heterogeneous nuclear ribonucleoprotein A/B (NP_001106165.1), Sus scrofa

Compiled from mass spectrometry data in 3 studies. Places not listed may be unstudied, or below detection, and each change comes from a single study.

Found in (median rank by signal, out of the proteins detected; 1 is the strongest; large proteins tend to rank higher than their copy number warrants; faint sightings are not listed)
muscle satellite cells — no. 420 of 2700 (1 study)
heart — no. 550 of 1700 (1 study)
skeletal muscle (upper arm) — no. 800 of 1600 (1 study)
skeletal muscle (thigh) — no. 840 of 1700 (1 study)
skeletal muscle — no. 890 of 1800 (2 studies, 740 to 1000)

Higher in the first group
skeletal muscle of domestic pigs; DMD exon 52 deletion vs wild type, younger than 1 week: 1.8x (n=4)